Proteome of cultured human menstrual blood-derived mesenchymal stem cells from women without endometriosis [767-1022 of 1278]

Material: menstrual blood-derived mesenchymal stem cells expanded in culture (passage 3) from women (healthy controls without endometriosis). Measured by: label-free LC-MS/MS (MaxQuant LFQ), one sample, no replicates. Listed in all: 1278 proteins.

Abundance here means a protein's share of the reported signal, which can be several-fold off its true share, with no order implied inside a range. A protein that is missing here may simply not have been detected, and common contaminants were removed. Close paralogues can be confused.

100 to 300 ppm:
ALDH1B1 [P30837]; ALYREF [Q86V81]; APRT [P07741]; ARL6IP5 [O75915]; ATP5F1D [P30049]; BLVRA [P53004]; CACYBP [Q9HB71]; CAMK2D [Q13557]; CCN2 [P29279]; CD9 [P21926]; COL18A1 [P39060]; COL1A2 [P08123]; COL5A1 [P20908]; COL8A1 [P27658]; CPNE1 [Q99829]; CRYAB [P02511]; CSNK2A1/CSNK2A3 [P68400]; CTNND1 [O60716]; CTSA [P10619]; DAZAP1 [Q96EP5]; DCTN1 [Q14203]; DDAH2 [O95865]; DNAJA1 [P31689]; DNM2 [P50570]; DPP7 [Q9UHL4].
DPY30 [Q9C005]; DYNC1LI2 [O43237]; EIF3D [O15371]; EIF3E [P60228]; EIF3F [O00303]; EIF3H [O15372]; ELOC [Q15369]; ESYT1 [Q9BSJ8]; ETF1 [P62495]; FABP5 [Q01469]; FARP1 [Q9Y4F1]; FXR1 [P51114]; GGH [Q92820]; GLB1 [P16278]; GNPDA1/GNPDA2 [P46926]; GSDME [O60443]; GSPT1 [P15170]; GSTK1 [Q9Y2Q3]; H1-5 [P16401]; HSBP1 [O75506]; HSPA9 [P38646]; HSPB6 [O14558]; IARS1 [P41252]; IPO7 [O95373]; ISYNA1 [Q9NPH2].
KANK2 [Q63ZY3]; LAMP2 [P13473]; LAMTOR5 [O43504]; LMNB2 [Q03252]; LRRFIP1 [Q32MZ4]; LSM1 [O15116]; MARS1 [P56192]; MPRIP [Q6WCQ1]; MTAP [Q13126]; MXRA5 [Q9NR99]; MYO1D [O94832]; MYO6 [Q9UM54]; NANS [Q9NR45]; NSF [P46459]; NUCB2 [P80303]; NUP93 [Q8N1F7]; PABPC4 [Q13310]; PAFAH1B1 [P43034]; PCNA [P12004]; PDCD5 [O14737]; PDXK [O00764]; PFKL [P17858]; PGM2 [Q96G03]; PPP1CC [P36873]; PPP1R18 [Q6NYC8].
PRPS1/PRPS2 [P60891]; PSMA3 [P25788]; PSMB3 [P49720]; PSMC2 [P35998]; PSMC3 [P17980]; PSMC4 [P43686]; PSMD3 [O43242]; PSMD6 [Q15008]; PSMD8 [P48556]; PSPC1 [Q8WXF1]; PTPA [Q15257]; PUF60 [Q9UHX1]; PXN [P49023]; PYCARD [Q9ULZ3]; RAB1A [P62820]; RAB2A [P61019]; RAB7A [P51149]; RANGAP1 [P46060]; RAP1B/RAP1BL/RAP1A [P61224]; RBM14 [Q96PK6]; RBPMS [Q93062]; RPA3 [P35244]; RPN1 [P04843]; RPN2 [P04844]; SF3B1 [O75533].
SF3B3 [Q15393]; SMS [P52788]; SNRPA1 [P09661]; SNRPC [P09234]; SNX1 [Q13596]; SNX3 [O60493]; SRM [P19623]; SRP72 [O76094]; SSB [P05455]; TARDBP [Q13148]; TAX1BP3 [O14907]; TFG [Q92734]; TMED9 [Q9BVK6]; TP53I3 [Q53FA7]; TSN [Q15631]; VAMP3/VAMP2 [Q15836]; VBP1 [P61758]; VPS26A [O75436].

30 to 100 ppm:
ACAA1 [P09110]; ACP1 [P24666]; ADAR [P55265]; ADK [P55263]; AIMP2 [Q13155]; AKAP12 [Q02952]; AKR7A2 [O43488]; ANPEP [P15144]; ANXA3 [P12429]; API5 [Q9BZZ5]; ARF6 [P62330]; ARPC5L [Q9BPX5]; ASNS [P08243]; ASPH [Q12797]; ATL3 [Q6DD88]; ATP2B1 [P20020]; ATP5PO [P48047]; ATP6V0D1 [P61421]; ATP6V1G1 [O75348]; BCAP31 [P51572]; BCAT1 [P54687]; BUB3 [O43684]; C1QBP [Q07021]; CARD16 [Q5EG05]; CCAR2 [Q8N163].
CDC42 [P60953]; COL3A1 [P02461]; COL4A1 [P02462]; COPS4 [Q9BT78]; COPS5 [Q92905]; COX6B1 [P14854]; CRIP2 [P52943]; CTBP1 [Q13363]; CTPS1 [P17812]; CYFIP1 [Q7L576]; DAB2 [P98082]; DCTD [P32321]; DDT/DDTL [P30046]; DNAJA2 [O60884]; DPP3 [Q9NY33]; DYNC1LI1 [Q9Y6G9]; EIF2S2 [P20042]; EIF3I [Q13347]; EIF4B [P23588]; ERO1A [Q96HE7]; FKBP4 [Q02790]; G3BP2 [Q9UN86]; GCN1 [Q92616]; GFPT1 [Q06210]; GLRX3 [O76003].
GMFB [P60983]; GOT1 [P17174]; GOT2 [P00505]; GSTT1 [P30711]; HADHB [P55084]; HERC4 [Q5GLZ8]; HEXA [P06865]; HGS [O14964]; HNRNPH2 [P55795]; HP1BP3 [Q5SSJ5]; HSD17B4 [P51659]; ICAM1 [P05362]; IMPDH2 [P12268]; JUP [P14923]; KLC1 [Q07866]; KPNA2 [P52292]; KPNA3 [O00505]; KPNA6/KPNA5 [O60684]; LAMA5 [O15230]; LANCL1 [O43813]; LARS1 [Q9P2J5]; LIPA [P38571]; LMAN2 [Q12907]; LMOD1 [P29536]; LYPLA2 [O95372].
MACF1 [Q9UPN3]; MAN2B1 [O00754]; MANF [P55145]; MAP1B [P46821]; MAP2K2 [P36507]; MT2A/MT1X/MT1M/… [P02795]; MYO18A [Q92614]; MYO1B [O43795]; MYO1E [Q12965]; NAPA [P54920]; NEFM [P07197]; NID2 [Q14112]; NT5C2 [P49902]; NUCB1 [Q02818]; NUDT2 [P50583]; PABPN1 [Q86U42]; PAFAH1B3 [Q15102]; PALM2AKAP2 [Q9Y2D5]; PCYOX1 [Q9UHG3]; PDAP1 [Q13442]; PGLS [O95336]; PLD3 [Q8IV08]; PLOD3 [O60568]; PNP [P00491]; PPP1R7 [Q15435].
PREP [P48147]; PRKRA [O75569]; PRXL2A [Q9BRX8]; PSMD5 [Q16401]; QARS1 [P47897]; RAI14 [Q9P0K7]; RCN2 [Q14257]; RDX [P35241]; RNPS1 [Q15287]; SCFD1 [Q8WVM8]; SCRN1 [Q12765]; SEC24C [P53992]; SEC24D [O94855]; SF1 [Q15637]; SF3A1 [Q15459]; SF3A3 [Q12874]; SH3GL1 [Q99961]; SNRNP200 [O75643]; SQSTM1 [Q13501]; SRP54 [P61011]; SRRM2 [Q9UQ35]; SSR4 [P51571]; TFRC [P02786]; THRAP3 [Q9Y2W1]; TIAL1 [Q01085].
TMED7 [Q9Y3B3]; TNS3 [Q68CZ2]; TPR [P12270]; TRIP6 [Q15654]; TYMP [P19971]; UAP1 [Q16222]; UBE2L6 [O14933]; UBR4 [Q5T4S7]; UBXN1 [Q04323]; UFM1 [P61960]; UNC45A [Q9H3U1]; UPF1 [Q92900]; UROD [P06132].